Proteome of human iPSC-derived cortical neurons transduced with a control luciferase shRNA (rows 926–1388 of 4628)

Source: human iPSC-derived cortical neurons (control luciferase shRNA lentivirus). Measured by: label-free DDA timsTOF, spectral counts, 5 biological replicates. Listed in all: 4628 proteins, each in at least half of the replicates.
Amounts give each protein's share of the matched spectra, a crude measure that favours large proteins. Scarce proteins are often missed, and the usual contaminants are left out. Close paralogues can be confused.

- TRMT10C tRNA methyltransferase 10 homolog C; 0.027%
- TMED7 Transmembrane emp24 domain-containing protein 7; 0.027%
- NSDHL Sterol-4-alpha-carboxylate 3-dehydrogenase, decarboxylating; 0.027%
- DDX5 Probable ATP-dependent RNA helicase DDX5; 0.027%
- APP Amyloid-beta precursor protein; 0.027%
- NDUFA9 NADH dehydrogenase [ubiquinone] 1 alpha subcomplex subunit 9, mitochondrial; 0.027%
- GSPT2 Eukaryotic peptide chain release factor GTP-binding subunit ERF3B; 0.027%
- GRK2 Beta-adrenergic receptor kinase 1; 0.027%
- FSD1L FSD1-like protein; 0.027%
- TMEM43 Transmembrane protein 43; 0.027%
- TBCB Tubulin-folding cofactor B; 0.027%
- GFM1 Elongation factor G, mitochondrial; 0.027%
- ABR Active breakpoint cluster region-related protein; 0.027%
- MAPRE1 Microtubule-associated protein RP/EB family member 1; 0.027%
- CAP2 Adenylyl cyclase-associated protein 2; 0.027%
- PTPN23 Tyrosine-protein phosphatase non-receptor type 23; 0.027%
- SLC8A2 Sodium/calcium exchanger 2; 0.027%
- MAGED2 Melanoma-associated antigen D2; 0.027%
- RANGAP1 Ran GTPase-activating protein 1; 0.027%
- PRRC2C Protein PRRC2C; 0.027%
- APBA1 Amyloid-beta A4 precursor protein-binding family A member 1; 0.027%
- MVD Diphosphomevalonate decarboxylase; 0.027%
- EPHX1 Epoxide hydrolase 1; 0.027%
- SH3PXD2B SH3 and PX domain-containing protein 2B; 0.027%
- ANXA1 Annexin A1; 0.027%
- ABCE1 ATP-binding cassette sub-family E member 1; 0.027%
- IGF2BP3 Insulin-like growth factor 2 mRNA-binding protein 3; 0.027%
- GSTM3 Glutathione S-transferase Mu 3; 0.027%
- SNRNP70 U1 small nuclear ribonucleoprotein 70 kDa; 0.027%
- HIBCH 3-hydroxyisobutyryl-CoA hydrolase, mitochondrial; 0.026%
- PPP2CB Serine/threonine-protein phosphatase 2A catalytic subunit beta isoform; 0.026%, detected in 4 of 5
- TMED9 Transmembrane emp24 domain-containing protein 9; 0.026%
- PSMA5 Proteasome subunit alpha type-5; 0.026%
- FAM98B Protein FAM98B; 0.026%
- PAM Peptidyl-glycine alpha-amidating monooxygenase; 0.026%
- SLC1A2 Excitatory amino acid transporter 2; 0.026%
- ACOX3 Peroxisomal acyl-coenzyme A oxidase 3; 0.026%
- SPAG9 C-Jun-amino-terminal kinase-interacting protein 4; 0.026%
- NOP56 Nucleolar protein 56; 0.026%
- QDPR Dihydropteridine reductase; 0.026%
- VPS33A Vacuolar protein sorting-associated protein 33A; 0.026%
- TMOD2 Tropomodulin-2; 0.026%
- AGO2 Protein argonaute-2; 0.026%
- FLII Protein flightless-1 homolog; 0.026%
- PRKCA Protein kinase C alpha type; 0.026%
- AK1 Adenylate kinase isoenzyme 1; 0.026%
- HPRT1 Hypoxanthine-guanine phosphoribosyltransferase; 0.026%
- DNAJB1 DnaJ homolog subfamily B member 1; 0.026%
- GTPBP1 GTP-binding protein 1; 0.026%
- CD200 OX-2 membrane glycoprotein; 0.026%
- NEGR1 Neuronal growth regulator 1; 0.026%
- EHD3 EH domain-containing protein 3; 0.026%
- RAP1GDS1 Rap1 GTPase-GDP dissociation stimulator 1; 0.026%
- EIF4B Eukaryotic translation initiation factor 4B; 0.026%
- SERBP1 SERPINE1 mRNA-binding protein 1; 0.026%
- STX12 Syntaxin-12; 0.026%
- SEC13 Protein SEC13 homolog; 0.026%
- TALDO1 Transaldolase; 0.026%
- ZNF326 DBIRD complex subunit ZNF326; 0.026%
- SAFB Scaffold attachment factor B1; 0.026%
- SEC63 Translocation protein SEC63 homolog; 0.026%
- PI4KA Phosphatidylinositol 4-kinase alpha; 0.026%
- STRN3 Striatin-3; 0.026%
- HIP1R Huntingtin-interacting protein 1-related protein; 0.026%
- CC2D1A Coiled-coil and C2 domain-containing protein 1A; 0.026%
- KBTBD11 Kelch repeat and BTB domain-containing protein 11; 0.026%
- TSN Translin; 0.026%
- PPP1R9B Neurabin-2; 0.026%
- ACOX1 Peroxisomal acyl-coenzyme A oxidase 1; 0.026%
- API5 Apoptosis inhibitor 5; 0.026%
- SAMHD1 Deoxynucleoside triphosphate triphosphohydrolase SAMHD1; 0.026%
- CDC5L Cell division cycle 5-like protein; 0.025%
- SMC1A Structural maintenance of chromosomes protein 1A; 0.025%
- SLC4A8 Electroneutral sodium bicarbonate exchanger 1; 0.025%
- SEC24C Protein transport protein Sec24C; 0.025%
- SRPK2 SRSF protein kinase 2; 0.025%
- CNNM2 Metal transporter CNNM2; 0.025%
- RAB10 Ras-related protein Rab-10; 0.025%
- EIF2S3 Eukaryotic translation initiation factor 2 subunit 3; 0.025%
- SERPINB9 Serpin B9; 0.025%
- CSNK2A2 Casein kinase II subunit alpha'; 0.025%
- EVI5L EVI5-like protein; 0.025%
- MYEF2 Myelin expression factor 2; 0.025%
- SYT7 Synaptotagmin-7; 0.025%
- RAB12 Ras-related protein Rab-12; 0.025%
- GFPT1 Glutamine--fructose-6-phosphate aminotransferase [isomerizing] 1; 0.025%
- ATXN10 Ataxin-10; 0.025%
- HNRNPUL1 Heterogeneous nuclear ribonucleoprotein U-like protein 1; 0.025%
- FNBP1L Formin-binding protein 1-like; 0.025%
- TNPO2 Transportin-2; 0.025%
- NUP93 Nuclear pore complex protein Nup93; 0.025%
- OSBP Oxysterol-binding protein 1; 0.025%
- EHBP1 EH domain-binding protein 1; 0.025%
- RPL10A Large ribosomal subunit protein uL1; 0.025%
- AKR1A1 Aldo-keto reductase family 1 member A1; 0.025%
- TPM4 Tropomyosin alpha-4 chain; 0.025%
- ACAD9 Complex I assembly factor ACAD9, mitochondrial; 0.025%
- WDR48 WD repeat-containing protein 48; 0.025%
- OTUB1 Ubiquitin thioesterase OTUB1; 0.025%
- ARHGAP1 Rho GTPase-activating protein 1; 0.025%
- FABP3 Fatty acid-binding protein, heart; 0.025%
- C2CD5 C2 domain-containing protein 5; 0.025%
- TSC1 Hamartin; 0.025%
- KHDRBS1 KH domain-containing, RNA-binding, signal transduction-associated protein 1; 0.025%
- KALRN Kalirin; 0.025%
- RPS6KA2 Ribosomal protein S6 kinase alpha-2; 0.025%
- SET Protein SET; 0.025%
- SLC6A1 Sodium- and chloride-dependent GABA transporter 1; 0.025%
- SLC27A4 Long-chain fatty acid transport protein 4; 0.025%
- PTGFRN Prostaglandin F2 receptor negative regulator; 0.025%
- ELAVL1 ELAV-like protein 1; 0.025%
- PRPSAP2 Phosphoribosyl pyrophosphate synthase-associated protein 2; 0.025%
- ETF1 Eukaryotic peptide chain release factor subunit 1; 0.025%
- THRAP3 Thyroid hormone receptor-associated protein 3; 0.025%
- AGK Acylglycerol kinase, mitochondrial; 0.024%
- RPS8 Small ribosomal subunit protein eS8; 0.024%
- RAB4A Ras-related protein Rab-4A; 0.024%
- MTCH2 Mitochondrial carrier homolog 2; 0.024%
- AASDHPPT L-aminoadipate-semialdehyde dehydrogenase-phosphopantetheinyl transferase; 0.024%
- SUPT5H Transcription elongation factor SPT5; 0.024%
- EIF4G3 Eukaryotic translation initiation factor 4 gamma 3; 0.024%
- ELAVL3 ELAV-like protein 3; 0.024%
- SMARCA5 SWI/SNF-related matrix-associated actin-dependent regulator of chromatin subfamily A member 5; 0.024%
- TBC1D24 TBC1 domain family member 24; 0.024%
- RPL7 Large ribosomal subunit protein uL30; 0.024%
- GABARAPL2 Gamma-aminobutyric acid receptor-associated protein-like 2; 0.024%
- RPL12 Large ribosomal subunit protein uL11; 0.024%
- PHB1 Prohibitin 1; 0.024%
- ASTN1 Astrotactin-1; 0.024%
- H2AC11 Histone H2A type 1; 0.024%
- ARL3 ADP-ribosylation factor-like protein 3; 0.024%
- AGPAT4 1-acyl-sn-glycerol-3-phosphate acyltransferase delta; 0.024%
- RPS17 Small ribosomal subunit protein eS17; 0.024%
- FXR1 RNA-binding protein FXR1; 0.024%
- VPS45 Vacuolar protein sorting-associated protein 45; 0.024%
- PLAA Phospholipase A-2-activating protein; 0.024%
- TPPP Tubulin polymerization-promoting protein; 0.024%
- G6PD Glucose-6-phosphate 1-dehydrogenase; 0.024%
- HBS1L HBS1-like protein; 0.024%
- GSK3A Glycogen synthase kinase-3 alpha; 0.024%
- CLPB Mitochondrial disaggregase; 0.024%
- PNPLA8 Calcium-independent phospholipase A2-gamma; 0.024%
- CALU Calumenin; 0.024%
- LRSAM1 E3 ubiquitin-protein ligase LRSAM1; 0.024%
- TMEM35A Novel acetylcholine receptor chaperone; 0.024%
- EPM2AIP1 EPM2A-interacting protein 1; 0.024%
- CBX1 Chromobox protein homolog 1; 0.024%
- SNAP25 Synaptosomal-associated protein 25; 0.024%
- RPS9 Small ribosomal subunit protein uS4; 0.024%
- GLB1 Beta-galactosidase; 0.024%
- ASNS Asparagine synthetase [glutamine-hydrolyzing]; 0.024%
- FKBP3 Peptidyl-prolyl cis-trans isomerase FKBP3; 0.024%
- PCDH17 Protocadherin-17; 0.024%
- ALDH3A2 Aldehyde dehydrogenase family 3 member A2; 0.024%
- PIN1 Peptidyl-prolyl cis-trans isomerase NIMA-interacting 1; 0.023%
- FUCA1 Tissue alpha-L-fucosidase; 0.023%
- USP11 Ubiquitin carboxyl-terminal hydrolase 11; 0.023%
- NCBP1 Nuclear cap-binding protein subunit 1; 0.023%
- MACROH2A2 Core histone macro-H2A.2; 0.023%
- MTA1 Metastasis-associated protein MTA1; 0.023%
- ENDOD1 Endonuclease domain-containing 1 protein; 0.023%
- SRP72 Signal recognition particle subunit SRP72; 0.023%
- EIF2S2 Eukaryotic translation initiation factor 2 subunit 2; 0.023%
- DCTN4 Dynactin subunit 4; 0.023%
- PRKRA Interferon-inducible double-stranded RNA-dependent protein kinase activator A; 0.023%
- PMPCB Mitochondrial-processing peptidase subunit beta; 0.023%
- CRIP2 Cysteine-rich protein 2; 0.023%
- CAPN2 Calpain-2 catalytic subunit; 0.023%
- MGST3 Glutathione S-transferase 3, mitochondrial; 0.023%
- RPS16 Small ribosomal subunit protein uS9; 0.023%
- SRSF7 Serine/arginine-rich splicing factor 7; 0.023%
- NDUFV1 NADH dehydrogenase [ubiquinone] flavoprotein 1, mitochondrial; 0.023%
- WDR47 WD repeat-containing protein 47; 0.023%
- ESYT2 Extended synaptotagmin-2; 0.023%
- GALC Galactocerebrosidase; 0.023%
- UFL1 E3 UFM1-protein ligase 1; 0.023%
- SHC3 SHC-transforming protein 3; 0.023%
- KIF3B Kinesin-like protein KIF3B; 0.023%
- H2BC11 Histone H2B type 1-J; 0.023%
- MVB12B Multivesicular body subunit 12B; 0.023%
- CENPV Centromere protein V; 0.023%
- RASA1 Ras GTPase-activating protein 1; 0.023%
- CIRBP Cold-inducible RNA-binding protein; 0.023%
- ADSS2 Adenylosuccinate synthetase isozyme 2; 0.023%
- MAT2A S-adenosylmethionine synthase isoform type-2; 0.023%
- SACM1L Phosphatidylinositol-3-phosphatase SAC1; 0.023%
- RBM14 RNA-binding protein 14; 0.023%
- PRDX6 Peroxiredoxin-6; 0.023%
- ETFA Electron transfer flavoprotein subunit alpha, mitochondrial; 0.023%
- EWSR1 RNA-binding protein EWS; 0.023%
- CADM1 Cell adhesion molecule 1; 0.023%
- REEP5 Receptor expression-enhancing protein 5; 0.023%
- HSPE1 10 kDa heat shock protein, mitochondrial; 0.023%
- CAMK2A Calcium/calmodulin-dependent protein kinase type II subunit alpha; 0.023%
- VPS11 Vacuolar protein sorting-associated protein 11 homolog; 0.023%
- OPCML Opioid-binding protein/cell adhesion molecule; 0.023%
- PSMA4 Proteasome subunit alpha type-4; 0.023%
- HNRNPLL Heterogeneous nuclear ribonucleoprotein L-like; 0.023%
- ATP2C1 Calcium-transporting ATPase type 2C member 1; 0.023%
- SSBP1 Single-stranded DNA-binding protein, mitochondrial; 0.023%
- PPP1R9A Neurabin-1; 0.023%
- APPL1 DCC-interacting protein 13-alpha; 0.023%
- MYL12B Myosin regulatory light chain 12B; 0.023%
- LMAN1 Protein ERGIC-53; 0.023%
- SLC7A14 Solute carrier family 7 member 14; 0.023%
- ARL8B ADP-ribosylation factor-like protein 8B; 0.023%
- CDS2 Phosphatidate cytidylyltransferase 2; 0.023%
- LRRC4B Leucine-rich repeat-containing protein 4B; 0.023%
- UQCRFS1 Cytochrome b-c1 complex subunit Rieske, mitochondrial; 0.023%
- THOP1 Thimet oligopeptidase; 0.023%
- ARFGEF2 Brefeldin A-inhibited guanine nucleotide-exchange protein 2; 0.022%
- SERPINH1 Serpin H1; 0.022%
- ACSL1 Long-chain-fatty-acid--CoA ligase 1; 0.022%
- EMC1 ER membrane protein complex subunit 1; 0.022%
- USP15 Ubiquitin carboxyl-terminal hydrolase 15; 0.022%
- AGRN Agrin; 0.022%
- CBX5 Chromobox protein homolog 5; 0.022%
- CPT2 Carnitine O-palmitoyltransferase 2, mitochondrial; 0.022%
- MECP2 Methyl-CpG-binding protein 2; 0.022%
- MAP7D1 MAP7 domain-containing protein 1; 0.022%
- BLMH Bleomycin hydrolase; 0.022%
- RAP1GAP Rap1 GTPase-activating protein 1; 0.022%
- PPM1A Protein phosphatase 1A; 0.022%
- RANBP6 Ran-binding protein 6; 0.022%
- RPS11 Small ribosomal subunit protein uS17; 0.022%
- NRBP1 Nuclear receptor-binding protein; 0.022%
- IDH3G Isocitrate dehydrogenase [NAD] subunit gamma, mitochondrial; 0.022%
- DLG3 Disks large homolog 3; 0.022%
- ALYREF THO complex subunit 4; 0.022%
- PRRT2 Proline-rich transmembrane protein 2; 0.022%
- SCAMP1 Secretory carrier-associated membrane protein 1; 0.022%
- GNPAT Dihydroxyacetone phosphate acyltransferase; 0.022%
- TENM2 Teneurin-2; 0.022%
- PSMB3 Proteasome subunit beta type-3; 0.022%
- CACYBP Calcyclin-binding protein; 0.022%
- RABGEF1 Rab5 GDP/GTP exchange factor; 0.022%
- CMPK1 UMP-CMP kinase; 0.022%
- PGAP1 GPI inositol-deacylase; 0.022%
- ADGRG1 Adhesion G-protein coupled receptor G1; 0.022%
- PITPNB Phosphatidylinositol transfer protein beta isoform; 0.022%
- SNX30 Sorting nexin-30; 0.022%
- H3-7 Histone H3-7; 0.022%
- EIF5A Eukaryotic translation initiation factor 5A-1; 0.022%
- HNRNPA0 Heterogeneous nuclear ribonucleoprotein A0; 0.022%
- SCARB2 Lysosome membrane protein 2; 0.022%
- RPL9 Large ribosomal subunit protein uL6; 0.022%
- ADGRL1 Adhesion G protein-coupled receptor L1; 0.022%
- TH Tyrosine 3-monooxygenase; 0.022%
- TUBB2B Tubulin beta-2B chain; 0.022%
- EIF3E Eukaryotic translation initiation factor 3 subunit E; 0.022%
- STX7 Syntaxin-7; 0.022%
- RNMT mRNA cap guanine-N(7) methyltransferase; 0.022%
- SUCLG1 Succinate--CoA ligase [ADP/GDP-forming] subunit alpha, mitochondrial; 0.022%
- ASMTL Probable bifunctional dTTP/UTP pyrophosphatase/methyltransferase protein; 0.022%
- RBM12 RNA-binding protein 12; 0.021%
- DLG4 Disks large homolog 4; 0.021%
- RIC8A Chaperone Ric-8A; 0.021%
- ATP6AP1 V-type proton ATPase subunit S1; 0.021%
- CPNE3 Copine-3; 0.021%
- PLPPR4 Phospholipid phosphatase-related protein type 4; 0.021%
- BCAP31 B-cell receptor-associated protein 31; 0.021%
- PTPRT Receptor-type tyrosine-protein phosphatase T; 0.021%
- FTO Alpha-ketoglutarate-dependent dioxygenase FTO; 0.021%
- SRP14 Signal recognition particle 14 kDa protein; 0.021%
- TSNAX Translin-associated protein X; 0.021%
- TARDBP TAR DNA-binding protein 43; 0.021%
- GNB2 Guanine nucleotide-binding protein G(I)/G(S)/G(T) subunit beta-2; 0.021%
- SNCG Gamma-synuclein; 0.021%
- ATAD1 Outer mitochondrial transmembrane helix translocase; 0.021%
- PRCP Lysosomal Pro-X carboxypeptidase; 0.021%
- CDC37 Hsp90 co-chaperone Cdc37; 0.021%
- MAST1 Microtubule-associated serine/threonine-protein kinase 1; 0.021%
- CAPRIN1 Caprin-1; 0.021%
- RPL17 Large ribosomal subunit protein uL22; 0.021%
- PTPRD Receptor-type tyrosine-protein phosphatase delta; 0.021%
- CTH Cystathionine gamma-lyase; 0.021%
- ACADSB Short/branched chain specific acyl-CoA dehydrogenase, mitochondrial; 0.021%
- CISD1 CDGSH iron-sulfur domain-containing protein 1; 0.021%
- FXYD6 FXYD domain-containing ion transport regulator 6; 0.021%
- PRPF6 Pre-mRNA-processing factor 6; 0.021%
- RHOA Transforming protein RhoA; 0.021%
- PDS5B Sister chromatid cohesion protein PDS5 homolog B; 0.021%
- APLP2 Amyloid beta precursor like protein 2; 0.021%
- SERPINB6 Serpin B6; 0.021%
- CAMSAP2 Calmodulin-regulated spectrin-associated protein 2; 0.021%
- SNX6 Sorting nexin-6; 0.021%
- PRKACB cAMP-dependent protein kinase catalytic subunit beta; 0.021%
- UBR1 E3 ubiquitin-protein ligase UBR1; 0.021%
- ABHD16A Phosphatidylserine lipase ABHD16A; 0.021%
- ZCCHC3 Zinc finger CCHC domain-containing protein 3; 0.021%
- CDC42 Cell division control protein 42 homolog; 0.021%
- TM9SF2 Transmembrane 9 superfamily member 2; 0.021%
- GPC4 Glypican-4; 0.021%
- MAP2K1 Dual specificity mitogen-activated protein kinase kinase 1; 0.021%
- CLGN Calmegin; 0.021%
- SNRPD1 Small nuclear ribonucleoprotein Sm D1; 0.021%
- SYT5 Synaptotagmin-5; 0.021%
- CLINT1 Clathrin interactor 1; 0.021%
- ARFGAP1 ADP-ribosylation factor GTPase-activating protein 1; 0.021%
- BZW1 eIF5-mimic protein 2; 0.021%
- MAP1S Microtubule-associated protein 1S; 0.021%
- EXOC3 Exocyst complex component 3; 0.021%
- ACAT2 Acetyl-CoA acetyltransferase, cytosolic; 0.021%
- AARSD1 Alanyl-tRNA editing protein Aarsd1; 0.021%
- TNPO3 Transportin-3; 0.021%
- RAB39B Ras-related protein Rab-39B; 0.021%
- HDAC6 Protein deacetylase HDAC6; 0.021%
- BRSK1 Serine/threonine-protein kinase BRSK1; 0.021%
- CBS Cystathionine beta-synthase; 0.021%
- PSMD7 26S proteasome non-ATPase regulatory subunit 7; 0.021%
- ITGB1 Integrin beta-1; 0.021%
- MAGI2 Membrane-associated guanylate kinase, WW and PDZ domain-containing protein 2; 0.021%
- CHMP5 Charged multivesicular body protein 5; 0.021%
- NOP58 Nucleolar protein 58; 0.021%
- GRIA1 Glutamate receptor 1; 0.021%
- SYT11 Synaptotagmin-11; 0.021%
- NPTN Neuroplastin; 0.021%
- RDH11 Retinol dehydrogenase 11; 0.021%
- DSTN Destrin; 0.021%
- PPP1R12A Protein phosphatase 1 regulatory subunit 12A; 0.021%
- SOS1 Son of sevenless homolog 1; 0.021%
- RAB23 Ras-related protein Rab-23; 0.021%
- XPOT Exportin-T; 0.021%
- PPM1E Protein phosphatase 1E; 0.021%
- VPS16 Vacuolar protein sorting-associated protein 16 homolog; 0.021%
- MT-CO2 Cytochrome c oxidase subunit 2; 0.021%
- BCR Breakpoint cluster region protein; 0.02%
- EPHB1 Ephrin type-B receptor 1; 0.02%
- RPL18 Large ribosomal subunit protein eL18; 0.02%
- SF3A1 Splicing factor 3A subunit 1; 0.02%
- CYC1 Cytochrome c1, heme protein, mitochondrial; 0.02%
- PPP6R3 Serine/threonine-protein phosphatase 6 regulatory subunit 3; 0.02%
- SDCBP Syntenin-1; 0.02%
- MARK2 Serine/threonine-protein kinase MARK2; 0.02%
- CYRIA CYFIP-related Rac1 interactor A; 0.02%
- LDHA L-lactate dehydrogenase A chain; 0.02%
- CAMSAP1 Calmodulin-regulated spectrin-associated protein 1; 0.02%
- POLR2B DNA-directed RNA polymerase II subunit RPB2; 0.02%
- NME2 Nucleoside diphosphate kinase B; 0.02%
- PTPN9 Tyrosine-protein phosphatase non-receptor type 9; 0.02%
- NACA Nascent polypeptide-associated complex subunit alpha, muscle-specific form; 0.02%
- PPM1G Protein phosphatase 1G; 0.02%
- HERC1 Probable E3 ubiquitin-protein ligase HERC1; 0.02%
- PHF24 PHD finger protein 24; 0.02%
- ERP44 Endoplasmic reticulum resident protein 44; 0.02%
- SCRIB Protein scribble homolog; 0.02%
- TAF15 TATA-binding protein-associated factor 2N; 0.02%
- LONP2 Lon protease homolog 2, peroxisomal; 0.02%
- PRUNE1 Exopolyphosphatase PRUNE1; 0.02%
- NUDT3 Diphosphoinositol polyphosphate phosphohydrolase 1; 0.02%
- DIS3L2 DIS3-like exonuclease 2; 0.02%
- SCAMP3 Secretory carrier-associated membrane protein 3; 0.02%
- SCYL2 SCY1-like protein 2; 0.02%
- PLXNB1 Plexin-B1; 0.02%
- KPNA4 Importin subunit alpha-3; 0.02%
- CDH2 Cadherin-2; 0.02%
- VGF Neurosecretory protein VGF; 0.02%
- NUP205 Nuclear pore complex protein Nup205; 0.02%
- SLC25A22 Mitochondrial glutamate carrier 1; 0.02%
- PRAF2 PRA1 family protein 2; 0.02%
- GNAI3 Guanine nucleotide-binding protein G(i) subunit alpha-3; 0.02%
- HSD17B12 Very-long-chain 3-oxoacyl-CoA reductase; 0.02%
- LUC7L2 Putative RNA-binding protein Luc7-like 2; 0.02%
- DCTN2 Dynactin subunit 2; 0.02%
- FAF2 FAS-associated factor 2; 0.02%
- PABPN1 Polyadenylate-binding protein 2; 0.02%
- TTLL12 Tubulin--tyrosine ligase-like protein 12; 0.02%
- RPL15 Large ribosomal subunit protein eL15; 0.02%
- DDAH2 Putative hydrolase DDAH2; 0.02%
- EIF5B Eukaryotic translation initiation factor 5B; 0.02%
- PGM3 Phosphoacetylglucosamine mutase; 0.02%
- ERP29 Endoplasmic reticulum resident protein 29; 0.02%
- MARCKSL1 MARCKS-related protein; 0.02%
- SNX2 Sorting nexin-2; 0.02%
- HNRNPH3 Heterogeneous nuclear ribonucleoprotein H3; 0.02%
- SH3GLB1 Endophilin-B1; 0.02%
- DHX36 ATP-dependent DNA/RNA helicase DHX36; 0.02%
- SIAE Sialate O-acetylesterase; 0.02%
- ARVCF Splicing regulator ARVCF; 0.02%
- TFAM Transcription factor A, mitochondrial; 0.02%
- TNPO1 Transportin-1; 0.02%
- CADM3 Cell adhesion molecule 3; 0.02%
- MEST Mesoderm-specific transcript homolog protein; 0.02%
- CLIP1 CAP-Gly domain-containing linker protein 1; 0.02%
- RNF40 E3 ubiquitin-protein ligase BRE1B; 0.019%
- NOVA1 RNA-binding protein Nova-1; 0.019%
- SNX1 Sorting nexin-1; 0.019%
- LAMC1 Laminin subunit gamma-1; 0.019%
- RCN1 Reticulocalbin-1; 0.019%
- SPAST Spastin; 0.019%
- SF3A3 Splicing factor 3A subunit 3; 0.019%
- CYCS Cytochrome c; 0.019%
- RAB6B Ras-related protein Rab-6B; 0.019%
- MVK Mevalonate kinase; 0.019%
- STX6 Syntaxin-6; 0.019%
- SRRM2 Serine/arginine repetitive matrix protein 2; 0.019%
- RPL8 Large ribosomal subunit protein uL2; 0.019%
- KIF5A Kinesin heavy chain isoform 5A; 0.019%
- SLC25A4 ADP/ATP translocase 1; 0.019%
- KYAT3 Kynurenine--oxoglutarate transaminase 3; 0.019%
- LCMT1 Leucine carboxyl methyltransferase 1; 0.019%
- PITPNC1 Cytoplasmic phosphatidylinositol transfer protein 1; 0.019%
- ACAA1 3-ketoacyl-CoA thiolase, peroxisomal; 0.019%
- AIMP1 Aminoacyl tRNA synthase complex-interacting multifunctional protein 1; 0.019%
- SARNP SAP domain-containing ribonucleoprotein; 0.019%
- GCLC Glutamate--cysteine ligase catalytic subunit; 0.019%
- ACTR10 Actin-related protein 10; 0.019%
- WDR82 WD repeat-containing protein 82; 0.019%
- TCAF1 TRPM8 channel-associated factor 1; 0.019%
- PCDH9 Protocadherin-9; 0.019%
- TFCP2 Alpha-globin transcription factor CP2; 0.019%
- EXOC8 Exocyst complex component 8; 0.019%
- GNS N-acetylglucosamine-6-sulfatase; 0.019%
- PUF60 Poly(U)-binding-splicing factor PUF60; 0.019%
- DDRGK1 DDRGK domain-containing protein 1; 0.019%
- INPP5F Phosphatidylinositide phosphatase SAC2; 0.019%
- GPS1 COP9 signalosome complex subunit 1; 0.019%
- EXOC2 Exocyst complex component 2; 0.019%
- SART1 U4/U6.U5 tri-snRNP-associated protein 1; 0.019%
- BAIAP2 BAR/IMD domain-containing adapter protein 2; 0.019%
- COPS7A COP9 signalosome complex subunit 7a; 0.019%
- RAB15 Ras-related protein Rab-15; 0.019%
- CD81 CD81 antigen; 0.019%
- NANS N-acetylneuraminate-9-phosphate synthase; 0.019%
- PDE4B 3',5'-cyclic-AMP phosphodiesterase 4B; 0.019%
- RAB22A Ras-related protein Rab-22A; 0.019%
- FRMD4A FERM domain-containing protein 4A; 0.019%
- TIPRL TIP41-like protein; 0.019%
- PRXL2A Peroxiredoxin-like 2A; 0.019%
- FBXO2 F-box only protein 2; 0.019%
- TOP1 DNA topoisomerase 1; 0.019%
- SEC16A Protein transport protein Sec16A; 0.019%
- GGCT Gamma-glutamylcyclotransferase; 0.019%
- PANX1 Pannexin-1; 0.019%
- PCBP2 Poly(rC)-binding protein 2; 0.019%
- ATRX Transcriptional regulator ATRX; 0.019%
- NSUN2 RNA cytosine C(5)-methyltransferase NSUN2; 0.019%
- NUP155 Nuclear pore complex protein Nup155; 0.019%
- EMD Emerin; 0.019%
- GNAQ Guanine nucleotide-binding protein G(q) subunit alpha; 0.019%
- KPNA6 Importin subunit alpha-7; 0.019%
- NMT1 Glycylpeptide N-tetradecanoyltransferase 1; 0.019%
- GBE1 1,4-alpha-glucan-branching enzyme; 0.019%
- ABI1 Abl interactor 1; 0.019%
- TUBB6 Tubulin beta-6 chain; 0.019%
- SLC25A1 Tricarboxylate transport protein, mitochondrial; 0.019%
- EFNB3 Ephrin-B3; 0.019%
- NBAS NBAS subunit of NRZ tethering complex; 0.019%
- TTC28 Tetratricopeptide repeat protein 28; 0.019%
- CAMK2D Calcium/calmodulin-dependent protein kinase type II subunit delta; 0.019%
- RAB35 Ras-related protein Rab-35; 0.019%
- EPHX2 Bifunctional epoxide hydrolase 2; 0.018%
- STRIP1 Striatin-interacting protein 1; 0.018%
- H2BC18 Histone H2B type 2-F; 0.018%, detected in 3 of 5
- AGAP1 Arf-GAP with GTPase, ANK repeat and PH domain-containing protein 1; 0.018%
- EXOC6B Exocyst complex component 6B; 0.018%
- ENOPH1 Enolase-phosphatase E1; 0.018%
- NUDCD3 NudC domain-containing protein 3; 0.018%
- RAB2B Ras-related protein Rab-2B; 0.018%
- CYB5R1 NADH-cytochrome b5 reductase 1; 0.018%
- ERLIN2 Erlin-2; 0.018%
- CRABP1 Cellular retinoic acid-binding protein 1; 0.018%
- PFN2 Profilin-2; 0.018%